Title: Meioc (Meiosis-specific coiled-coil domain-containing protein MEIOC) in Mus musculus

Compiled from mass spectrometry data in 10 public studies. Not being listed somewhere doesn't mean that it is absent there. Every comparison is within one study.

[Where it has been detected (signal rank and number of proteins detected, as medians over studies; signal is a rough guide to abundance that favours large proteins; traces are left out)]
pelvis  #670 of 6100 (1 study)
spermatocytes  #1400 of 7000 (1 study)
round spermatids  #1500 of 7000 (1 study)
forearm bone  #1400 of 6400 (1 study)
femur  #2500 of 6200 (1 study)
testis  #3000 of 7200 (5 studies, 2200 to 5000)
spermatogonia  #4100 of 7300 (1 study)

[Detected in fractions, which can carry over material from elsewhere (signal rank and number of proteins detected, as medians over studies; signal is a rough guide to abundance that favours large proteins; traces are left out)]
testis, 80S ribosomes  #110 of 1300 (1 study)
pachytene/diplotene/diakinesis spermatocytes, chromatin  #590 of 2000 (1 study)

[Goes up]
sorted male germ cells from mouse testis; early pachytene vs zygotene spermatocytes: 1.5× (n=3)

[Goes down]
sorted male germ cells from mouse testis; round spermatids vs late diplotene spermatocytes: 1.8× (n=3)

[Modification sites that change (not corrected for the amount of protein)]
S850 phosphorylation (A2AG06): mouse embryonic stem cells grown in SILAC medium; etoposide (0.5 µM, 4 h) vs untreated: 6.5× lower (n=2)